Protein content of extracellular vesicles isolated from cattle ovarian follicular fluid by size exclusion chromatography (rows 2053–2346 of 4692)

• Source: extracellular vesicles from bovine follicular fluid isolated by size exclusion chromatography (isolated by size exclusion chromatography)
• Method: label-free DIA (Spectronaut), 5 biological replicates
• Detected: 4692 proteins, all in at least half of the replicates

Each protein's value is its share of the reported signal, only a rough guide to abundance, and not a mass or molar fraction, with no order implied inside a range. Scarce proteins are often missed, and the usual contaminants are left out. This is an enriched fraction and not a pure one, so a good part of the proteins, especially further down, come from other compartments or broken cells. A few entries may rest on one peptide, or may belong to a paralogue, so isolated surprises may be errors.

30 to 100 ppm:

| Gene | Description |
| --- | --- |
| ACADSB | Acyl-CoA dehydrogenase short/branched chain |
| ACADVL | Acyl-CoA dehydrogenase very long chain |
| ACSL3 | Acyl-CoA synthetase long chain family member 3 |
| ACTN4 | Actinin alpha 4 |
| ADAMTS13 | ADAM metallopeptidase with thrombospondin type 1 motif 13 |
| ADAMTSL4 | ADAMTS like 4 |
| ADGRA3 | Adhesion G protein-coupled receptor A3 |
| AFDN | Afadin, adherens junction formation factor |
| AFM | Afamin |
| AGPAT1 | 1-acyl-sn-glycerol-3-phosphate acyltransferase |
| AIFM2 | Apoptosis inducing factor mitochondria associated 2 |
| AIP | peptidylprolyl isomerase |
| ALDH2 | Aldehyde dehydrogenase 2 family member |
| ANKFY1 | Ankyrin repeat and FYVE domain containing 1 |
| ANP32B | Acidic leucine-rich nuclear phosphoprotein 32 family member |
| ANTXR1 | ANTXR cell adhesion molecule 1 |
| AP3M2 | AP-3 complex subunit mu-2 |
| AP3S2 | AP-3 complex subunit sigma-2 |
| APAF1 | Apoptotic peptidase activating factor 1 |
| APOC4 | Apolipoprotein C-IV |
| ARAP1 | ArfGAP with RhoGAP domain, ankyrin repeat and PH domain 1 |
| ARFIP2 | ADP ribosylation factor interacting protein 2 |
| ARHGEF7 | Rho guanine nucleotide exchange factor 7 |
| ARMC8 | Armadillo repeat-containing protein 8 |
| ARPC1A | Actin related protein 2/3 complex subunit 1A |
| ARPC5 | Actin-related protein 2/3 complex subunit 5 |
| ATG9A | ATP binding cassette subfamily B member 6 (Langereis blood group) |
| ATL3 | Atlastin GTPase 3 |
| ATP13A1 | Endoplasmic reticulum transmembrane helix translocase |
| B3GNT3 | Hexosyltransferase |
| BAG2 | BCL2 associated athanogene 2 |
| BAG6 | Large proline-rich protein BAG6 |
| BIRC6 | Baculoviral IAP repeat containing 6 |
| BNIP1 | BCL2 interacting protein 1 |
| BPGM | Phosphoglycerate mutase |
| BPTF | Bromodomain PHD finger transcription factor |
| BZW2 | Basic leucine zipper and W2 domains 2 |
| CAMK2D | calcium/calmodulin-dependent protein kinase |
| CAMK2G | calcium/calmodulin-dependent protein kinase |
| CAPN2 | Calpain-2 catalytic subunit |
| CAPN7 | Calpain 7 |
| CAVIN1 | Caveolae associated protein 1 |
| CBX3 | Chromobox 3 |
| CBX5 | Chromobox 5 |
| CCN1 | Cellular communication network factor 1 |
| CCNY | Cyclin Y |
| CCS | Superoxide dismutase copper chaperone |
| CD2BP2 | CD2 cytoplasmic tail binding protein 2 |
| CERS2 | Ceramide synthase 2 |
| CFAP206 | Solute carrier family 35 member A1 |
| CHMP1A | Charged multivesicular body protein 1A |
| CIAPIN1 | Anamorsin |
| CLUH | Clustered mitochondria protein homolog |
| CMTR1 | Cap-specific mRNA (nucleoside-2'-O-)-methyltransferase 1 |
| CNPY3 | Canopy FGF signaling regulator 3 |
| COASY | Coenzyme A synthase |
| COG8 | Conserved oligomeric Golgi complex subunit 8 |
| COMMD4 | COMM domain containing 4 |
| COMT | Catechol O-methyltransferase |
| COPS2 | COP9 signalosome subunit 2 |
| COPS7B | COP9 signalosome subunit 7B |
| CPSF1 | Cleavage and polyadenylation specific factor 1 |
| CPSF7 | Cleavage and polyadenylation specific factor 7 |
| CRKL | CRK like proto-oncogene, adaptor protein |
| CSN1S1 | Alpha-S1-casein |
| CTHRC1 | Collagen triple helix repeat containing 1 |
| CTPS2 | CTP synthase |
| CTR9 | CTR9 homolog, Paf1/RNA polymerase II complex component |
| CTSV | Cathepsin V |
| CUL4A | Cullin 4A |
| CUTA | CutA divalent cation tolerance homolog |
| CYP11A1 | Cholesterol side-chain cleavage enzyme, mitochondrial |
| CYP20A1 | Cytochrome P450 20A1 |
| CYTH1 | Cytohesin 1 |
| DBN1 | PDZ and LIM domain 7 |
| DCAF7 | DDB1 and CUL4 associated factor 7 |
| DDX23 | RNA helicase |
| DDX27 | RNA helicase |
| DGKA | Diacylglycerol kinase |
| DHCR7 | 7-dehydrocholesterol reductase |
| DHX16 | RNA helicase |
| DLG1 | Discs large MAGUK scaffold protein 1 |
| DLST | Dihydrolipoyllysine-residue succinyltransferase component of 2-oxoglutarate dehydrogenase complex, mitochondrial |
| DMXL2 | Dmx like 2 |
| DOCK1 | Dedicator of cytokinesis 1 |
| DOCK9 | Dedicator of cytokinesis 9 |
| DTX3L | E3 ubiquitin-protein ligase |
| EEF1AKNMT | EEF1A lysine and N-terminal methyltransferase |
| EEPD1 | Endonuclease/exonuclease/phosphatase family domain-containing protein 1 |
| EFNB1 | Ephrin B1 |
| EGLN1 | Egl-9 family hypoxia inducible factor 1 |
| EIF4B | Eukaryotic translation initiation factor 4B |
| ELOC | Elongin-C |
| EMC3 | ER membrane protein complex subunit 3 |
| EMC4 | ER membrane protein complex subunit 4 |
| EMC7 | ER membrane protein complex subunit 7 |
| EMC8 | ER membrane protein complex subunit 8 |
| ENG | Endoglin |
| EPPK1 | Epiplakin 1 |
| ERBIN | Erbb2 interacting protein |
| EXOC5 | Exocyst complex component 5 |
| FAH | Fumarylacetoacetase |
| FAM114A1 | Family with sequence similarity 114 member A1 |
| FAM126A | Family with sequence similarity 126 member A |
| FAM174A | Family with sequence similarity 174 member A |
| FBXL8 | F-box and leucine rich repeat protein 8 |
| FH | Fumarate hydratase, mitochondrial |
| FRG1 | FSHD region gene 1 |
| FUT8 | Alpha-(1,6)-fucosyltransferase |
| GATM | Glycine amidinotransferase |
| GEMIN4 | Gem nuclear organelle associated protein 4 |
| GID8 | GID complex subunit 8 homolog |
| GLO1 | Lactoylglutathione lyase |
| GLUL | Glutamine synthetase |
| GNAO1 | G protein subunit alpha o1 |
| GPX7 | Glutathione peroxidase |
| HEBP1 | Heme binding protein 1 |
| HS6ST1 | Heparan-sulfate 6-O-sulfotransferase |
| HSPA14 | Heat shock protein family A (Hsp70) member 14 |
| HSPA4L | Heat shock protein family A (Hsp70) member 4 like |
| IFT27 | Intraflagellar transport 27 |
| IGDCC4 | Immunoglobulin superfamily DCC subclass member 4 |
| IGFBP3 | Insulin-like growth factor-binding protein 3 |
| IGFBP6 | Insulin like growth factor binding protein 6 |
| IKBIP | IKBKB interacting protein |
| INTS8 | Integrator complex subunit 8 |
| ITGA5 | Integrin subunit alpha 5 |
| ITM2B | Integral membrane protein 2 |
| KIRREL1 | Kirre like nephrin family adhesion molecule 1 |
| KLHDC4 | Kelch domain containing 4 |
| KNTC1 | Kinetochore associated 1 |
| LCP1 | Lymphocyte cytosolic protein 1 |
| LFNG | Beta-1,3-N-acetylglucosaminyltransferase |
| LLPH | Protein LLP homolog |
| LMF1 | Lipase maturation factor |
| LOC113878920 | Survival motor neuron protein |
| LOC113879755 | creatine kinase |
| LOC113884022 | Nodal modulator 1 |
| LOC113893089 | Tubulin alpha chain |
| LOC113900017 | Purine nucleoside phosphorylase |
| LOC113902359 | DNA-directed RNA polymerases I and III subunit RPAC2 |
| LOC113903400 | Malignant T-cell-amplified sequence |
| LPCAT1 | Lysophosphatidylcholine acyltransferase 1 |
| LRRFIP2 | LRR binding FLII interacting protein 2 |
| LSM5 | LSM5 homolog, U6 small nuclear RNA and mRNA degradation associated |
| LUC7L3 | LUC7 like 3 pre-mRNA splicing factor |
| LZTFL1 | Leucine zipper transcription factor-like protein 1 |
| MACF1 | Microtubule actin crosslinking factor 1 |
| MAPK14 | mitogen-activated protein kinase |
| MAPKBP1 | Mitogen-activated protein kinase binding protein 1 |
| ME1 | Malic enzyme |
| MEAK7 | MTOR associated protein, eak-7 homolog |
| MEMO1 | Protein MEMO1 |
| MGAT4B | Alpha-1,3-mannosyl-glycoprotein 4-beta-N-acetylglucosaminyltransferase B |
| MGMT | Methylated-DNA--protein-cysteine methyltransferase |
| MMP2 | Matrix metallopeptidase 2 |
| MOB2 | MOB kinase activator 2 |
| MPP1 | 55 kDa erythrocyte membrane protein |
| MSH3 | MutS homolog 3 |
| MYCBP2 | RCR-type E3 ubiquitin transferase |
| MYL4 | Myosin light chain 4 |
| MYOC | Myocilin |
| MZT1 | Mitotic spindle organizing protein 1 |
| NAE1 | NEDD8-activating enzyme E1 regulatory subunit |
| NCAPH | Condensin complex subunit 2 |
| NCBP3 | Nuclear cap-binding protein subunit 3 |
| NCOA5 | Nuclear receptor coactivator 5 |
| NDST2 | [heparan sulfate]-glucosamine N-sulfotransferase |
| NEMF | Nuclear export mediator factor |
| NHP2 | Ribonucloprotein |
| NOP2 | NOP2 nucleolar protein |
| NRBP1 | Nuclear receptor binding protein 1 |
| NRP1 | Neuropilin |
| NT5E | 5'-nucleotidase |
| NUDC | Nuclear migration protein nudC |
| OARD1 | O-acyl-ADP-ribose deacylase 1 |
| OCRL | phosphoinositide 5-phosphatase |
| OTULINL | OTU deubiquitinase with linear linkage specificity like |
| PAAF1 | Proteasomal ATPase associated factor 1 |
| PACS1 | Phosphofurin acidic cluster sorting protein 1 |
| PAF1 | RNA polymerase II-associated factor 1 homolog |
| PAIP1 | Poly(A) binding protein interacting protein 1 |
| PCDH7 | Protocadherin 7 |
| PDS5B | PDS5 cohesin associated factor B |
| PEPD | Peptidase D |
| PFDN5 | Prefoldin subunit 5 |
| PHB | Prohibitin |
| PHIP | Pleckstrin homology domain interacting protein |
| PI4KA | 1-phosphatidylinositol 4-kinase |
| PIEZO1 | Piezo-type mechanosensitive ion channel component |
| PIGK | GPI-anchor transamidase |
| PLA1A | ADP-ribosylarginine hydrolase |
| PLCB4 | 1-phosphatidylinositol 4,5-bisphosphate phosphodiesterase |
| PNO1 | Partner of NOB1 homolog |
| PODXL | Podocalyxin |
| POLR1E | RNA polymerase I subunit E |
| POLR2H | DNA-directed RNA polymerases I, II, and III subunit RPABC3 |
| PPIL1 | Peptidyl-prolyl cis-trans isomerase |
| PPP1R9B | Protein phosphatase 1 regulatory subunit 9B |
| PPP2R5E | Serine/threonine-protein phosphatase 2A 56 kDa regulatory subunit |
| PPP3CA | Serine/threonine-protein phosphatase |
| PPP4R3A | Protein phosphatase 4 regulatory subunit 3A |
| PRMT5 | Protein arginine N-methyltransferase 5 |
| PRXL2B | Peroxiredoxin like 2B |
| PSAT1 | Phosphoserine aminotransferase |
| PSEN2 | Presenilin |
| PSMA2 | Proteasome subunit alpha type |
| PSMB1 | Proteasome subunit beta |
| PSMB2 | Proteasome subunit beta |
| PSMB3 | Proteasome subunit beta |
| PSME4 | Proteasome activator subunit 4 |
| PTPRF | protein-tyrosine-phosphatase |
| PVR | PVR cell adhesion molecule |
| QPCT | glutaminyl-peptide cyclotransferase |
| RAB34 | RAB34, member RAS oncogene family |
| RAI14 | Retinoic acid induced 14 |
| RANBP10 | RAN binding protein 10 |
| RANBP9 | RAN binding protein 9 |
| RECQL | ATP-dependent DNA helicase |
| RELA | RELA proto-oncogene, NF-kB subunit |
| RFC2 | Replication factor C subunit 2 |
| RNASEH2A | Ribonuclease |
| RNF113A | Ring finger protein 113A |
| RNF126 | RING-type E3 ubiquitin transferase |
| RNF7 | Ring finger protein 7 |
| RP2 | Protein XRP2 |
| RPL38 | Large ribosomal subunit protein eL38 |
| S100A2 | Protein S100 |
| SAE1 | SUMO1 activating enzyme subunit 1 |
| SARM1 | NAD(+) hydrolase SARM1 |
| SARS1 | serine--tRNA ligase |
| SCCPDH | Saccharopine dehydrogenase (putative) |
| SCD | stearoyl-CoA 9-desaturase |
| SDHB | Succinate dehydrogenase [ubiquinone] iron-sulfur subunit, mitochondrial |
| SELENOH | Selenoprotein H |
| SENP3 | SUMO specific peptidase 3 |
| SERPINA7 | Serpin family A member 7 |
| SLC23A2 | Solute carrier family 23 member 2 |
| SLC43A2 | Solute carrier family 43 member 2 |
| SLC44A3 | Choline transporter-like protein |
| SLC4A2 | Anion exchange protein |
| SMAD3 | Mothers against decapentaplegic homolog |
| SMARCA4 | SWI/SNF related, matrix associated, actin dependent regulator of chromatin, subfamily a, member 4 |
| SMARCC2 | SWI/SNF related, matrix associated, actin dependent regulator of chromatin subfamily c member 2 |
| SMARCE1 | SWI/SNF related, matrix associated, actin dependent regulator of chromatin, subfamily e, member 1 |
| SMU1 | WD40 repeat-containing protein SMU1 |
| SNX9 | Sorting nexin 9 |
| SORD | Sorbitol dehydrogenase |
| SPCS1 | Signal peptidase complex subunit 1 |
| SRPK2 | SRSF protein kinase 2 |
| SRPRA | SRP receptor subunit alpha |
| STARD10 | StAR related lipid transfer domain containing 10 |
| STK4 | non-specific serine/threonine protein kinase |
| STXBP1 | Syntaxin binding protein 1 |
| SWAP70 | Switching B cell complex subunit SWAP70 |
| SYNPO | Synaptopodin |
| TAPBP | TAP binding protein |
| TBC1D15 | TBC1 domain family member 15 |
| TBCB | Tubulin folding cofactor B |
| TBCK | TBC1 domain containing kinase |
| TCN2 | Transcobalamin 2 |
| TEX10 | Testis expressed 10 |
| TGFBR3 | Transforming growth factor beta receptor 3 |
| TGFBRAP1 | Transforming growth factor beta receptor associated protein 1 |
| TMX3 | Thioredoxin related transmembrane protein 3 |
| TNRC6C | Trinucleotide repeat containing adaptor 6C |
| TOLLIP | Toll interacting protein |
| TPRG1L | Tumor protein p63 regulated 1 like |
| TPT1 | Tumor protein, translationally-controlled 1 |
| TRA2A | Transformer 2 alpha homolog |
| TRAF6 | TNF receptor-associated factor |
| TRAPPC1 | Trafficking protein particle complex subunit |
| TRAPPC11 | Trafficking protein particle complex subunit 11 |
| TRAPPC9 | Trafficking protein particle complex 9 |
| TUFM | Elongation factor Tu |
| UBE2V1 | Ubiquitin conjugating enzyme E2 V1 |
| UBE4A | Ubiquitin conjugation factor E4 |
| UBR2 | E3 ubiquitin-protein ligase |
| UGGT1 | UDP-glucose glycoprotein glucosyltransferase 1 |
| USP14 | Ubiquitin carboxyl-terminal hydrolase |
| USP47 | Ubiquitin carboxyl-terminal hydrolase 47 |
| VCPIP1 | ubiquitinyl hydrolase 1 |
| VPS13C | Vacuolar protein sorting 13 homolog C |
| VPS33A | VPS33A core subunit of CORVET and HOPS complexes |
| VPS33B | VPS33B late endosome and lysosome associated |
| VPS39 | VPS39 subunit of HOPS complex |
| VPS8 | VPS8 subunit of CORVET complex |
| WDR11 | WD repeat domain 11 |
| WSB2 | WD repeat and SOCS box containing 2 |
| XYLT1 | protein xylosyltransferase |
| YIF1B | Protein YIF1 |
| ZNF512 | Zinc finger protein 512 |
| ZW10 | Zw10 kinetochore protein |
| ZWILCH | Protein zwilch |